== Arabidopsis thaliana Fasciclin-like arabinogalactan protein 10 (FLA10) ==

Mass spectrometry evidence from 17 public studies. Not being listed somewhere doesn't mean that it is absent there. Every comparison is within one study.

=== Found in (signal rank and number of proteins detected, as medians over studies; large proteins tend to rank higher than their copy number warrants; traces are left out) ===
shoot — no. 530 of 6000 (3 studies, 390 to 4300)
dry seed — no. 520 of 2800 (1 study)
seed — no. 780 of 4400 (2 studies, 370 to 1200)
embryo — no. 830 of 1900 (1 study)
seedling (Arabidopsis thaliana with Actinacidiphila bryophytorum) — no. 1300 of 2400 (1 study)
seedling (Arabidopsis thaliana with Actinacidiphila cocklensis) — no. 1300 of 2400 (1 study)
root — no. 2900 of 7600 (3 studies, 730 to 4400)
seedling — no. 2400 of 5200 (6 studies, 1200 to 3300)
whole plant — no. 3900 of 10000 (1 study)

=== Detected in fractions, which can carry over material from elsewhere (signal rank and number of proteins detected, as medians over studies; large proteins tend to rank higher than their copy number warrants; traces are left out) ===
seed, polysomes — no. 750 of 5300 (1 study)
seed, monosomes — no. 940 of 6300 (1 study)
root, plasma membrane — no. 1200 of 4800 (1 study)

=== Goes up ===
seeds of Arabidopsis thaliana accession Cvi-0 vs seeds of Arabidopsis thaliana accession Col-0; Cvi-0 vs Col-0, imbibed seeds, monosomal fraction: 7× (n=3)
seeds of Arabidopsis thaliana accession Cvi-0 vs seeds of Arabidopsis thaliana accession Col-0; Cvi-0 vs Col-0, imbibed seeds, polysomal fraction: 4.7× (n=3)

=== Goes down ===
rosettes of Arabidopsis thaliana Col-0 plants grown in 12 h light/12 h dark; 90 min twilight vs 0 min twilight in wild type: 2.4× (n=4)